# Homo sapiens TNRC18, Trinucleotide repeat-containing gene 18 protein

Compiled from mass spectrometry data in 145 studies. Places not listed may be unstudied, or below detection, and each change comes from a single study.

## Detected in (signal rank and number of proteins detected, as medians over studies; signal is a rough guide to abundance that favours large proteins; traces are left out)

• D283 Med cells: no. 890 of 9600 (1 study)
• adrenal gland: no. 980 of 6900 (2 studies, 660 to 1300)
• RC-K8 cells: no. 1400 of 7800 (1 study)
• T-REx-293 cells: no. 1700 of 8900 (1 study)
• blood serum: no. 660 of 1300 (1 study)
• Merkel cell carcinoma xenograft tumor (Homo sapiens with Mus musculus): no. 2000 of 11000 (1 study)
• skin tumor: no. 1700 of 6500 (1 study)
• BE(2)-C cells: no. 2400 of 7400 (1 study)
• mesenchymal stem cells: no. 2400 of 6900 (2 studies, 2000 to 2700)
• medulloblastoma: no. 2700 of 8200 (1 study)
• medulloblastoma tumor: no. 2700 of 8300 (1 study)
• Flp-In T-REx 293 cells: no. 2900 of 8300 (1 study)
• T-ALL cells: no. 3100 of 7500 (1 study)
• SH-SY5Y cells: no. 3300 of 8100 (6 studies, 1600 to 5400)
• MD55A3 cells: no. 3200 of 7700 (1 study)
• BT-20 cells: no. 3400 of 8100 (1 study)
• A549 cells: no. 3700 of 9300 (3 studies, 3400 to 5600)
• CD34+ hematopoietic stem/progenitor cells: no. 3200 of 7000 (1 study)
• SUM159PT cells: no. 3200 of 6800 (2 studies, 3200 to 3300)
• colon organoids: no. 3400 of 7500 (1 study)
• A549 cells (Homo sapiens with Influenza A virus): no. 4000 of 8800 (2 studies, 3800 to 4200)
• DLD-1 cells: no. 4100 of 9300 (2 studies)
• MDA-MB-468 cells: no. 4500 of 11000 (1 study)
• hESC-derived organoids: no. 3700 of 7200 (1 study)
• HAP1 cells: no. 4000 of 8600 (3 studies, 1000 to 4900)
• KM12 cells: no. 3600 of 6700 (1 study)
• HaCaT cells: no. 4100 of 8400 (3 studies, 4000 to 4700)
• JJN-3 cells: no. 4100 of 8400 (1 study)
• trophectoderm-like cells: no. 4200 of 8600 (1 study)
• liver spheroids: no. 3500 of 5900 (1 study)
• MIA PaCa-2 cells: no. 4000 of 7300 (2 studies, 3900 to 4100)
• A375 cells: no. 4000 of 7600 (2 studies, 2200 to 5900)
• HepG2 cells: no. 4100 of 7800 (5 studies, 2100 to 5100)
• prostate cancer cells: no. 4300 of 8400 (2 studies, 3500 to 5100)
• fibroblasts (Homo sapiens with Murine respirovirus): no. 4000 of 7300 (1 study)
• fibroblasts: no. 4100 of 7300 (1 study)
• SK-MEL-28 cells: no. 5000 of 11000 (1 study)
• HEK293T cells: no. 4500 of 8600 (4 studies, 3600 to 6600)
• HL-60 cells: no. 3700 of 5900 (1 study)
• U937 cells: no. 4200 of 7300 (1 study)
• 1321N1 cells: no. 5100 of 11000 (1 study)
• NCI-H1568 cells: no. 4200 of 7200 (1 study)
• Jurkat cells: no. 4600 of 8400 (2 studies, 3400 to 5700)
• iPSC-derived cardiomyocytes: no. 5300 of 11000 (1 study)
• colorectal tumor: no. 5100 of 10000 (1 study)
• LP-1 cells: no. 4600 of 8100 (1 study)
• HaCaT cells (Homo sapiens with Human alphaherpesvirus 1): no. 4200 of 6600 (1 study)
• retinal pigment epithelium: no. 4400 of 7100 (1 study)
• transplanted colon organoids: no. 4200 of 6700 (1 study)
• iPSC-derived retinal pigment epithelium: no. 4600 of 7600 (1 study)
• U2OS cells: no. 5100 of 9300 (2 studies, 4700 to 5500)
• HT-29 cells: no. 5100 of 9400 (2 studies, 4500 to 5800)
• PANC-1 cells: no. 4900 of 8400 (1 study)
• Huh7 cells: no. 5100 of 9100 (2 studies, 4100 to 6000)
• MDA-MB-231 cells: no. 5300 of 9400 (1 study)
• MAST109 cells: no. 5200 of 8700 (1 study)
• LS180 cells: no. 5800 of 11000 (1 study)
• K029A cells: no. 4600 of 6600 (1 study)
• KYSE-270 cells: no. 5100 of 8300 (1 study)
• Mast97 cells: no. 5300 of 8700 (1 study)
• HT-1080 cells: no. 5400 of 8900 (1 study)
• MCF7 cells: no. 5200 of 8400 (4 studies, 3500 to 5900)
• N/TERT-1 keratinocytes: no. 4800 of 6900 (1 study)
• HCT116 cells: no. 5300 of 8700 (4 studies, 4300 to 5800)
• VCaP cells: no. 4900 of 7100 (1 study)
• SW1463 cells: no. 5400 of 8600 (1 study)
• induced pluripotent stem cells: no. 4900 of 7100 (1 study)
• foreskin fibroblasts: no. 4900 of 7200 (1 study)
• HEK293 cells: no. 4900 of 7100 (5 studies, 3500 to 5800)
• embryoid bodies: no. 5000 of 7200 (1 study)
• IMR-90 cells: no. 5500 of 8800 (1 study)
• lentoid bodies: no. 5500 of 8700 (1 study)
• NCI-H660 cells: no. 5800 of 9500 (1 study)
• embryonic stem cells: no. 5700 of 9000 (3 studies, 1200 to 6000)
• lung: no. 6000 of 9800 (2 studies, 5300 to 6700)
• OPM-2 cells: no. 5500 of 8100 (1 study)
• OCI-Ly1 cells: no. 5400 of 7900 (1 study)
• iPSC-derived neural cells: no. 5600 of 8300 (1 study)
• KCNR cells: no. 6000 of 8700 (1 study)
• COR-L24 cells: no. 5900 of 8500 (1 study)
• SNU-C5 cells (Homo sapiens with Escherichia coli): no. 6200 of 9100 (1 study)
• LNCaP cells: no. 6100 of 8800 (1 study)

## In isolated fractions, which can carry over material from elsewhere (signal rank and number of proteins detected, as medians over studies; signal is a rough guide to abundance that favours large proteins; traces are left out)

• NCI-H358 tumoroids, extracellular matrix extract: no. 180 of 2500 (1 study)
• U2OS cells, chromatin: no. 500 of 3100 (1 study)
• T47D cells, mitochondria: no. 480 of 2100 (1 study)
• Huh7 cells, nucleus: no. 700 of 4200 (1 study)
• glioblastoma cells, mitochondria-associated membranes: no. 1500 of 7500 (1 study)

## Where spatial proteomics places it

• nucleus: U2OS cells, NCI-H1568 cells, NCI-H1975 cells, HEK293 cells

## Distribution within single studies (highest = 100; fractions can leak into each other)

• biliary tract cancer cell lines 100, esophagus cancer cell lines 93, bone cancer cell lines 86, upper aerodigestive tract cancer cell lines 83, down to endometrium cancer cell lines 47
• RPMI-8402 cells 100, P12-ICHIKAWA cells 52, PF-382 cells 51, CCRF-HSB-2 cells 51, down to Kasumi-2 cells 24
• embryonic stem cells 100

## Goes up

• embryoid bodies vs iPSCs [embryoid bodies differentiated from human hi12 iPSCs vs human hi12 induced pluripotent stem cells]: 1.4× (n=3)
• chronic heat stress 39 °C for 1 day vs 37 °C, wild type [human HEK293T cells]: 2.2× (n=3)
• C6L-deleted vs wild-type vaccinia virus infection (12 h) [human HFFF-TERT fibroblasts]: 1.3× (n=3)
• MG132 (from 2 h after infection) vs no MG132, in vaccinia virus infection at 12 h [human HFFF-TERT fibroblasts]: 2.5× (n=3)
• 8 uM Bortezomib (4 h) vs untreated, senescent cells [human IMR90 lung fibroblasts]: 1.5× (n=4)
• day 4 of differentiation vs day 0 iPSCs [human Ff-I01 iPSCs differentiated into hepatocyte-like cells in 2D culture]: 3.5× (n=2)
• day 7 of differentiation vs day 0 iPSCs [human Ff-I01 iPSCs differentiated into hepatocyte-like cells in 2D culture]: 2.9× (n=3)
• day 9 of differentiation vs day 0 iPSCs [human Ff-I01 iPSCs differentiated into hepatocyte-like cells in 2D culture]: 2.6× (n=3)
• day 11 of differentiation vs day 0 iPSCs [human Ff-I01 iPSCs differentiated into hepatocyte-like cells in 2D culture]: 2.6× (n=3)
• day 13 of differentiation vs day 0 iPSCs [human Ff-I01 iPSCs differentiated into hepatocyte-like cells in 2D culture]: 2.1× (n=3)
• chronic BRAF-inhibitor resistant vs parental, both DMSO-treated [human K029A melanoma cells]: 1.4× (n=3)
• long-term estrogen-deprived (LTED) cells in their own estrogen-free medium vs parental cells in normal medium [human MCF7 breast cancer cells]: 1.8× (n=3)
• 5 uM brequinar (24 h) vs DMSO [human PaTu-8988T pancreatic cancer cells]: 1.4× (n=3)

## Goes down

• adrenocortical tumour vs normal adrenal tissue [adrenal gland tissue from children]: 4.3× (n=32)
• SARS-CoV-2 infection (24 h) vs mock [human Calu-3 cells]: 1.6× (n=3)
• development group (neonates and infants) vs children and adults [brain microvessels isolated from post-mortem human cortex]: 19× (n=10)
• polychromatophilic stage vs late basophilic stage [FACS-sorted erythroid cells from in vitro differentiation of human CD34+ hematopoietic stem and progenitor cells]: quantified only in LBaso (n=4)
• gefitinib-resistant HCC827/GR vs parental HCC827 [human HCC827 lung adenocarcinoma cells]: quantified only in HCC827 parental (n=3)
• BI03058451 (1 µM, 24 h) vs DMSO [human HEK293 cells]: 1.6× (n=3)
• cycloheximide (100 µg/ml, 24 h) vs DMSO [human HEK293 cells]: 1.7× (n=3)
• CC-885 (1 µM, 24 h) vs DMSO [human HEK293 cells]: 1.7× (n=3)
• ATP5F1B knockout vs wild type [human HEK293 cells]: 1.6× (n=3)
• hypoxia (1% O2, 1 week) vs normoxia (21% O2) [human HEK293 wild-type cells]: 2× (n=3)
• cysteine-free medium vs complete medium (24 h) [human HEK293T cells]: 2.6× (n=4)
• acetaminophen plus interleukin-6 vs interleukin-6 alone [human HepG2 hepatoma cells]: 1.7× (n=3)
• diclofenac plus interleukin-6 vs interleukin-6 alone [human HepG2 hepatoma cells]: 1.9× (n=3)
• acetaminophen vs DMSO vehicle [human HepG2 hepatoma cells]: 2.1× (n=3)
• diclofenac vs DMSO vehicle [human HepG2 hepatoma cells]: 1.8× (n=3)
• vaccinia virus 6 h vs 18 h mock [human HFFF-TERT fibroblasts]: 1.7× (n=3)
• vaccinia virus 8 h vs 18 h mock [human HFFF-TERT fibroblasts]: 2× (n=3)
• vaccinia virus 12 h vs 18 h mock [human HFFF-TERT fibroblasts]: 2.5× (n=3)
• vaccinia virus 18 h vs 18 h mock [human HFFF-TERT fibroblasts]: 2.2× (n=3)
• vaccinia virus vs mock, both with AraC for 6 h [human HFFF-TERT fibroblasts]: 1.7× (n=3)
• Inflachromene (5 days) vs untreated [proliferative early-passage human IMR90 lung fibroblasts]: 1.8× (n=3)
• compound T (48 h) vs DMSO [human LNCaP cells]: 2.4× (n=3)
• co-culture with neural progenitor cells vs spheroids alone [human MCF-7 breast cancer cells FACS-sorted from 3D spheroids]: 1.3× (n=4)
• STARD7 shRNA knockdown vs control shRNA [human MCF7 breast cancer cells]: 2× (n=3)
• vvDD-IL15 vaccinia virus infection vs mock [human PANC-1 pancreatic carcinoma cells]: 1.5× (n=4)
• vvDD-IL2 vaccinia virus infection vs mock [human PANC-1 pancreatic carcinoma cells]: 1.4× (n=4)
• RMC-7977 (168 h) vs DMSO [human PANC-1 pancreatic cancer cells]: 1.7× (n=3)
• differentiation for 10 days vs undifferentiated, wild type [human SH-SY5Y neuroblastoma cells]: 2× (n=3)
• Nutlin-3a (24 h) vs DMSO, in RFX7 knock-out cells [human U2OS osteosarcoma cells]: 1.6× (n=10)

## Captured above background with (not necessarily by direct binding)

• BRD9-TurboID vs mCherry-TurboID control [streptavidin pull-downs of biotinylated proteins from human A549 cells expressing BRD9-TurboID vs streptavidin pull-downs of biotinylated proteins from human A549 cells expressing mCherry-TurboID]: quantified only in BRD9 untreated (n=3)
• V5-CT45 pull-down vs V5 alone [anti-V5 pull-downs from human COV318 ovarian cancer cells]: quantified only in COV318 V5-CT45 (n=3)
• anti-IGF2BP3 pull-down vs control IgG, DMSO vehicle [anti-IGF2BP3 or control IgG immunoprecipitates from human HCT116 cells]: quantified only in IGF2BP3 DMSO (n=3)
• anti-IGF2BP3 pull-down vs control IgG, tunicamycin [anti-IGF2BP3 or control IgG immunoprecipitates from human HCT116 cells]: quantified only in IGF2BP3 tunicamycin (n=3)
• anti-IGF2BP3 pull-down with RNase wash vs control IgG, DMSO vehicle [anti-IGF2BP3 or control IgG immunoprecipitates from human HCT116 cells]: quantified only in IGF2BP3 DMSO RNase (n=3)
• EYA4-APEX vs cytosolic APEX [APEX proximity-labelling streptavidin pull-downs from human HEK293 cells expressing mu-opioid receptor]: 4.8× (n=3)
• PSMA4-miniTurbo pull-down vs miniTurbo-only control pull-down, both untreated [streptavidin pull-downs of biotinylated proteins from human HEK293 (Flp-In T-REx) cells expressing PSMA4-miniTurbo vs streptavidin pull-downs of biotinylated proteins from human HEK293 (Flp-In T-REx) cells expressing miniTurbo alone]: 2.4× (n=4)
• ZNF746 miniTurbo pull-down (DMSO) vs NLS-miniTurbo control [streptavidin pull-downs of biotinylated proteins from human HEK293T cells expressing miniTurbo fusions]: quantified only in ZNF746 DMSO (n=3)
• TRIM24 pull-down vs IgG [RIME pull-downs from human MCF-7 cells]: quantified only in MCF-7 TRIM24 (n=4)
• V5-CT45 pull-down vs V5 alone [anti-V5 pull-downs from human OVCAR5 ovarian cancer cells]: quantified only in OVCAR5 V5-CT45 (n=3)
• CHD1 pull-down vs IgG control [anti-CHD1 RIME pull-downs of cross-linked chromatin from human prostate cancer cells vs anti-IgG RIME pull-downs of cross-linked chromatin from human prostate cancer cells]: quantified only in CHD1 IP (n=2)
• miniTurbo-mCherry-p62 proximity labelling vs mCherry-p62 without miniTurbo [streptavidin pull-downs of biotinylated proteins from human RPE1 cells stably expressing mCherry-p62]: 2.3× (n=4)
• myc-BirA*-TLE1 proximity labelling vs myc-BirA* alone [streptavidin pull-downs from human U2OS cells expressing myc-BirA* constructs]: quantified only in TLE1 bait (n=2)

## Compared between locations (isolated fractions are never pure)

• nucleus vs cytosol, resting cells [Homo sapiens CD4+ T cells]: 4.4× higher (n=3)
• embryonic stem cells vs foreskin fibroblasts [Homo sapiens]: quantified only in hESCs (n=3)
• nuclear fraction vs cytoplasmic fraction [Homo sapiens HEK293F cells]: quantified only in nucleus input (n=4)
• nucleus vs whole cell input [human neural stem cells]: 1.7× higher (n=4)

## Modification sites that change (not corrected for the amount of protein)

• K222 acetylation (O15417): MS-275 (3 µM, 6 h) vs untreated [human HAP1 cells]: 1.6× higher (n=3)
• K222 acetylation (O15417): MS-275 (3 µM, 24 h) vs untreated [human HAP1 cells]: 2.3× higher (n=3)
• S1033 phosphorylation (O15417): 10% serum (10 min) vs untreated [human ML-1 cells]: 2.2× lower (n=4)
• S1127 phosphorylation (O15417): vvDD-IL2 vaccinia virus infection vs mock [human PANC-1 pancreatic carcinoma cells]: 1.6× lower (n=4)
• S1136 phosphorylation (O15417): hypoxia and glucose deprivation vs normoxia and glucose-replete [human 5637 bladder cancer cells]: 2.1× lower (n=3)
• S1136 phosphorylation (O15417): vvDD-IL2 vaccinia virus infection vs mock [human PANC-1 pancreatic carcinoma cells]: 2.9× lower (n=4)
• S1359 phosphorylation (O15417): Salmonella infection (30 min) vs uninfected [human HCT116 cells]: 1.6× lower (n=3)
• S1359 phosphorylation (O15417): 1 day vs 0 min of differentiation [human pluripotent stem cells differentiating into cerebral organoids]: 1.4× higher (n=4)
• S1359 phosphorylation (O15417): 4 days vs 0 min of differentiation [human pluripotent stem cells differentiating into cerebral organoids]: 3.9× higher (n=4)
• S1359 phosphorylation (O15417): 8 days vs 0 min of differentiation [human pluripotent stem cells differentiating into cerebral organoids]: 5.6× higher (n=4)
• S1540 phosphorylation (O15417): vvDD-IL2 vaccinia virus infection vs mock [human PANC-1 pancreatic carcinoma cells]: 1.4× lower (n=4)
• S1857 phosphorylation (O15417): vvDD-IL2 vaccinia virus infection vs mock [human PANC-1 pancreatic carcinoma cells]: 1.7× lower (n=4)
• S1857 phosphorylation (O15417): kinase-dead DYRK1A(K188R)-SFB vs wild-type DYRK1A-SFB overexpression [human RPE-1 retinal pigment epithelial cells]: 1.4× lower (n=4)
• S1857 phosphorylation (O15417): 4 days vs 0 min of differentiation [human pluripotent stem cells differentiating into cerebral organoids]: 3.4× higher (n=4)
• S1857 phosphorylation (O15417): 8 days vs 0 min of differentiation [human pluripotent stem cells differentiating into cerebral organoids]: 4.9× higher (n=4)
• S1878 phosphorylation (O15417): 10% serum (10 min) vs untreated [human BT-474 cells]: 1.9× higher (n=4)
• S1878 phosphorylation (O15417): 10% serum (10 min) vs untreated [human DLD-1 cells]: 2.1× higher (n=4)
• S1878 phosphorylation (O15417): 10% serum (10 min) vs untreated [human HaCaT cells]: 41× higher (n=4)
• S1878 phosphorylation (O15417): 10% serum (10 min) vs untreated [human MIA PaCa-2 cells]: 56× higher (n=4)
• S1878 phosphorylation (O15417): vvDD-IL2 vaccinia virus infection vs mock [human PANC-1 pancreatic carcinoma cells]: 1.6× lower (n=4)
• S1925 phosphorylation (O15417): vvDD-IL2 vaccinia virus infection vs mock [human PANC-1 pancreatic carcinoma cells]: 2.1× lower (n=4)
• S1957 phosphorylation (O15417): vvDD-IL2 vaccinia virus infection vs mock [human PANC-1 pancreatic carcinoma cells]: 1.6× lower (n=4)
• S1957 phosphorylation (O15417): copanlisib plus subasumstat (24 h) vs vehicle control (24 h) [human pancreatic ductal adenocarcinoma cells]: 1.7× lower (n=3)
• S1957 phosphorylation (O15417): LB-100 (4 µM, 12 h) vs untreated [human SW-480 colorectal adenocarcinoma cells]: 1.6× lower (n=4)
• S1989 phosphorylation (O15417): vvDD-IL2 vaccinia virus infection vs mock [human PANC-1 pancreatic carcinoma cells]: 1.4× lower (n=4)
• S2033 phosphorylation (O15417): MRTX1257 (24 h) vs DMSO [human MIA PaCa-2 pancreatic cancer cells]: 1.4× lower (n=4)
• S2033 phosphorylation (O15417): vvDD-IL2 vaccinia virus infection vs mock [human PANC-1 pancreatic carcinoma cells]: 1.8× lower (n=4)
• S2292 phosphorylation (O15417): 30 min anti-IgM stimulation vs unstimulated, both with DMSO solvent [human BL-2 Burkitt lymphoma cells]: 2× higher (n=2)
• S2292 phosphorylation (O15417): 10% serum (10 min) vs untreated [human DLD-1 cells]: 5× higher (n=4)
• S2543 phosphorylation (O15417): glucagon vs vehicle [human hepatocellular carcinoma cells, phosphopeptide-enriched]: 3.4× higher (n=4)
• S2543 phosphorylation (O15417): vvDD-IL2 vaccinia virus infection vs mock [human PANC-1 pancreatic carcinoma cells]: 1.6× lower (n=4)
• S263 phosphorylation (O15417): 30 min anti-IgM stimulation vs unstimulated, both with DMSO solvent [human BL-2 Burkitt lymphoma cells]: 1.5× lower (n=2)
• S263 phosphorylation (O15417): vvDD-IL2 vaccinia virus infection vs mock [human PANC-1 pancreatic carcinoma cells]: 2.9× lower (n=4)
• S263 phosphorylation (O15417): DYRK1B-SFB overexpression (doxycycline, 36 h) vs DYRK1B control line [human RPE1 epithelial cells]: 1.9× higher (n=2)
• S263 phosphorylation (O15417): 1 day vs 0 min of differentiation [human pluripotent stem cells differentiating into cerebral organoids]: 2.4× higher (n=4)
• S263 phosphorylation (O15417): 4 days vs 0 min of differentiation [human pluripotent stem cells differentiating into cerebral organoids]: 6× higher (n=4)
• S263 phosphorylation (O15417): 8 days vs 0 min of differentiation [human pluripotent stem cells differentiating into cerebral organoids]: 10× higher (n=4)
• S2771 phosphorylation (O15417): 30 min anti-IgM stimulation vs unstimulated, both with DMSO solvent [human BL-2 Burkitt lymphoma cells]: 4.4× higher (n=2)
• S2771 phosphorylation (O15417): 10% serum (10 min) vs untreated [human BT-474 cells]: 3.7× higher (n=4)
• S2771 phosphorylation (O15417): 10% serum (10 min) vs untreated [human cardiac myocytes (HCM) in culture]: 5.1× higher (n=4)
• S2771 phosphorylation (O15417): 10% serum (10 min) vs untreated [human DLD-1 cells]: 4.5× higher (n=4)
• S2771 phosphorylation (O15417): 10% serum (10 min) vs untreated [human HaCaT cells]: 10× higher (n=4)
• S2771 phosphorylation (O15417): Salmonella infection (30 min) vs uninfected [human HCT116 cells]: 2.9× higher (n=3)
• S2771 phosphorylation (O15417): Salmonella infection (2 h) vs uninfected [human HCT116 cells]: 1.7× higher (n=3)
• S2771 phosphorylation (O15417): Salmonella infection for 2 h vs 30 min [human HCT116 cells]: 1.7× lower (n=3)
• S2771 phosphorylation (O15417): EGF 5 nM (10 min) vs unstimulated in parental cells [human MCF7 breast cancer cells]: 10× higher (n=3)
• S2771 phosphorylation (O15417): EGF 5 nM (10 min) vs unstimulated in LTED cells [human MCF7 breast cancer cells]: 7.8× higher (n=3)
• S2771 phosphorylation (O15417): 10% serum (10 min) vs untreated [human ML-1 cells]: 3.1× higher (n=4)
• S2771 phosphorylation (O15417): vvDD-IL2 vaccinia virus infection vs mock [human PANC-1 pancreatic carcinoma cells]: 1.6× higher (n=4)
• S2884 phosphorylation (O15417): 2 µM rosiglitazone vs solvent control [differentiated human SGBS adipocytes at day 12]: 2.7× lower (n=4)
• S2884 phosphorylation (O15417): differentiated adipocytes (solvent) vs preadipocytes [differentiated human SGBS adipocytes at day 12 vs human SGBS preadipocytes]: quantified only in solvent (n=4)
• S333 phosphorylation (O15417): 10% serum (10 min) vs untreated [human ML-1 cells]: 3× lower (n=4)
• S611 phosphorylation (O15417): HBSS starvation (1 h) vs fed DMEM [human A549 cells]: 1.7× lower (n=6)
• S611 phosphorylation (O15417): 10% serum (10 min) vs untreated [human BT-474 cells]: 1.6× lower (n=4)
• S611 phosphorylation (O15417): 10% serum (10 min) vs untreated [human cardiac myocytes (HCM) in culture]: 3.5× lower (n=4)
• S611 phosphorylation (O15417): 10% serum (10 min) vs untreated [human HaCaT cells]: 1.7× lower (n=4)
• S611 phosphorylation (O15417): 10% serum (10 min) vs untreated [human ML-1 cells]: 3.6× lower (n=4)
• S611 phosphorylation (O15417): vvDD-IL2 vaccinia virus infection vs mock [human PANC-1 pancreatic carcinoma cells]: 2.1× lower (n=4)
• S991 phosphorylation (O15417): vvDD-IL2 vaccinia virus infection vs mock [human PANC-1 pancreatic carcinoma cells]: 1.6× lower (n=4)
• S991 and/or S995 phosphorylation (O15417): cisplatin for 24 h vs untreated, V5 control cells [human OVCAR5 ovarian cancer cells]: 1.7× higher (n=4)
• S991 and/or S995 and/or S999 phosphorylation (O15417): 10% serum (10 min) vs untreated [human cardiac myocytes (HCM) in culture]: 2.6× lower (n=4)
• S991 and/or S995 and/or S999 phosphorylation (O15417): monkeypox virus infection (12 h) vs mock [human foreskin fibroblast HFF-1 cells]: 1.6× lower (n=5)
• S991 and/or S995 and/or S999 phosphorylation (O15417): 10% serum (10 min) vs untreated [human ML-1 cells]: 1.8× lower (n=4)
• S991 and/or S999 phosphorylation (O15417): Salmonella infection (30 min) vs uninfected [human HCT116 cells]: 2.2× lower (n=3)
• S991 and/or S999 phosphorylation (O15417): Salmonella infection for 2 h vs 30 min [human HCT116 cells]: 1.6× higher (n=3)
• S995 phosphorylation (O15417): Salmonella infection (30 min) vs uninfected [human HCT116 cells]: 2.2× lower (n=3)
• S995 phosphorylation (O15417): Salmonella infection for 2 h vs 30 min [human HCT116 cells]: 1.6× higher (n=3)
• S995 and/or S999 phosphorylation (O15417): vvDD-IL2 vaccinia virus infection vs mock [human PANC-1 pancreatic carcinoma cells]: 1.8× lower (n=4)
• S999 phosphorylation (O15417): DYRK1B-SFB overexpression (doxycycline, 36 h) vs DYRK1B control line [human RPE1 epithelial cells]: 1.4× lower (n=2)
• S999 phosphorylation (O15417): 4 days vs 0 min of differentiation [human pluripotent stem cells differentiating into cerebral organoids]: 5.4× higher (n=4)
• S999 phosphorylation (O15417): 8 days vs 0 min of differentiation [human pluripotent stem cells differentiating into cerebral organoids]: 4.6× higher (n=4)
• T1042 phosphorylation (O15417): 10% serum (10 min) vs untreated [human BT-474 cells]: 1.8× higher (n=4)
• T1042 phosphorylation (O15417): 10% serum (10 min) vs untreated [human DLD-1 cells]: 3.5× higher (n=4)
• T1042 phosphorylation (O15417): 10% serum (10 min) vs untreated [human HaCaT cells]: 2.4× higher (n=4)
• T1042 phosphorylation (O15417): 10% serum (10 min) vs untreated [human ML-1 cells]: 3.2× higher (n=4)
• T1236 phosphorylation (O15417): 10% serum (10 min) vs untreated [human HaCaT cells]: 25× higher (n=4)
• T1913 and/or S1917 phosphorylation (O15417): vvDD-IL2 vaccinia virus infection vs mock [human PANC-1 pancreatic carcinoma cells]: 1.6× lower (n=4)
• T2146 phosphorylation (O15417): hypoxia and glucose deprivation vs normoxia and glucose-replete [human 5637 bladder cancer cells]: 1.7× lower (n=3)
• T2146 phosphorylation (O15417): vvDD-IL2 vaccinia virus infection vs mock [human PANC-1 pancreatic carcinoma cells]: 1.4× lower (n=4)